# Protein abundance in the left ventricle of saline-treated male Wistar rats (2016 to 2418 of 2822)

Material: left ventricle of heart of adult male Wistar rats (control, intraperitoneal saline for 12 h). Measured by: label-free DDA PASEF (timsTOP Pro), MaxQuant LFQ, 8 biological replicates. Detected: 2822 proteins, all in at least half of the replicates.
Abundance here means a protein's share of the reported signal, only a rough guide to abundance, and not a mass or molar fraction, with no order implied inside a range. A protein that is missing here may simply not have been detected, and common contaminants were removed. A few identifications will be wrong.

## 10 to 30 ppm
A0A0G2K3V4; A0A0G2K7X7; A0A0G2K8L9; Aak1; Aamdc; Abcf2; Abhd10; Abracl; Acaa1a/Acaa1b; Acly; Actl6a; Actr10; Ada; Ago2; Agpat3; Agrn; Ahcyl1; Akap12.
Akt2; Alas1; Alpl; Amacr; Ankmy2; Ankrd1; Anks1a; Anpep; Ap1m1; Ap3b1; Ap3d1; Appl1; Arf6; Arfgap2; Arhgef7; Asb2; Asrgl1; Atl3.
Atp2b1; Atp6v1f; Atp6v1g1; Atxn10; Bola2; Bpgm; Brcc3; Brox; Bub3; C4; Cacybp; Card19; Ccdc127; Ccdc47; Cd151; Cd38; Cdc42ep1; Cdipt.
Celf1; Celf2; Chid1; Chmp6; Chp1; Clasp2; Clint1; Clip1; Clptm1; Cnot1; Col6a6; Copg2; Coq2; Coro1a; Coro7; Csnk1a1; Cspg4; Ctnna3.
Ctps1; Cyp27a1; Dcaf11; Dctn4; Ddx19a; Dek; Dhodh; Dmac2; Dnaja1; Drg1; Drg2; Ecm1; Ecpas; Ecsit; Edc4; Eef1e1; Ehbp1l1; Eif1ax.
Eif5b; Elp1; Emc1; Emc2; Emc3; Emc7; Emd; Enah; Enpep; Entpd1; Entpd2; Eps15l1; Erap1; Esam; Esyt1; Ethe1; Etl4; F13a1.
F9; Faf1; Fam114a2; Fam120a; Fam49a; Fam98b; Fars2; Fbl; Fbxo40; Fdps; Fhit; Fhod3; Filip1; Fkbp8; Flad1; Flii; Fn3k; Fxr2.
Galt; Gatb; Gcat; Gfm2; Glrx2; Gls; Gmppa; Gna13; Gnai3; Gnaq; Gnb5; Golga4; Gorasp2; Gpam; Gpc4; Gpcpd1; Gphn; Gsk3a.
Gss; Guk1; Hdac2; Hddc3; Hdgf; Hdhd2; Hdhd5; Herc4; Hint3; Hip1; Hnrnph3; Hsdl1; Hspbp1; Huwe1; Ifi47; Igbp1; Igf2r; Ilf3.
Impdh2; Inpp1; Isca1; Itga1; Itgb1bp2; Itsn2; Kng1; Ktn1; L3hypdh; Lama5; Lamtor2; Lamtor4; Lancl2; Lgals3; Lgmn; Limd1; Lin7c; Lmnb2.
Lrrc10; Lrrc47; Lsm8; Luc7l3; Lyrm7; Lyrm9; Magoh; Maob; Map1a; Map7d1; Mapk9; Mapre3; Mcat; Mcu; Micall1; Minpp1; Mlec; Mmrn2.
Mob2; Mpp7; Mrc1; Mri1; Mrpl1; Mrpl17; Mrpl2; Mrpl3; Mrpl4; Mrpl48; Mrpl9; Mrps11; Mrps16; Mrps25; Mrps31; Mtif2; Mycbp; Myg1.
Myl4; Naa11; Napg; Naprt; Naxd; Nckap1; Ndufaf5; Ndufaf6; Ndufaf7; Nfia; Nln; Nppa; Nrdc; Nrp1; Nsf; Ntmt1; Nubpl; Nudcd2.
Nudt15; Nudt4; Nudt5; Ostf1; Pabpn1; Palm; Parp1; Parp3; Pars2; Pcbp3; Pcyt1a; Pdap1; Pdcd6; Pdxk; Pdxp; Pelo; Pex19; Pfdn6.
Pgm3; Phospho1; Pi4ka; Pisd; Pitpnb; Plcd1; Plgrkt; Plin2; Plod1; Plpp3; Plxnb2; Pon1; Ppme1; Ppp1r12c; Ppp1r13l; Ppp1r3a; Ppp2r3a; Ppp6r3.
Prepl; Prkcd; Prkra; Prpf8; Prpsap2; Psap; Psmb8; Psmd8; Psmg2; Pspc1; Pter; Puf60; Pxn; Pycr3; Rab12; Rab3a; Rab8b; Rabggtb.
Ranbp3; Rap1gds1; Rbbp4; Rbm14; Rbm3; Rdh13; Rer1; RGD1309362; Rheb; Rhot2; Rnf123; Rnf14; Ro60; Rpia; Rpl3; Rps19; Rps6ka3; Rraga/RragB.
Rragc; Rrm1; RT1-Aw2; Rufy1; S100a4; Sae1; Sars1; Sart3; Scfd1; Sec23ip; Sec61a1; Sephs1; Serpina3m; Serpind1; Serpinf1; Serpinf2; Sf3a3; Sf3b1.
Sf3b2; Sgta; Sh3glb2; Shmt1; Skic8; Slc25a34; Slc25a46; Slc28a2/Slc28a1; Slc3a2; Smarcc2; Smc3; Smyd5; Snap23; Snrnp200; Snu13; Snx27; Snx3; Snx9.
Spart; Spcs2; Sqor; Srpk2; Srrm2; Srsf10; Srsf6; Stam; Stat5b/Stat5a; Stk24; Stk38l; Strn; Stx4; Tapbp; Tars1; Tatdn1; Tefm; Tfam.
Thbd; Thnsl1; Thnsl2; Tigar; Tmed4; Tmed5; Tmem126b; Tmem182; Tmem201; Tmem33; Tmem43; Tomm34; Tor1aip1; Trabd; Trappc1; Tsc22d4; Tspan8; Tstd3.
Ttc19; Tubb3; Txnip; Uba6; Ubap2l; Ube2g1; Ubl4a; Ubl5; Ubr4; Ubxn4; Ufl1; Upf1; Usp47; Vasp; Vbp1; Vps28; Vps36; Vps45.
Vta1; Vwa1; Vwa5a; Xpnpep3; Yap1; Ythdf3; Zc3h15.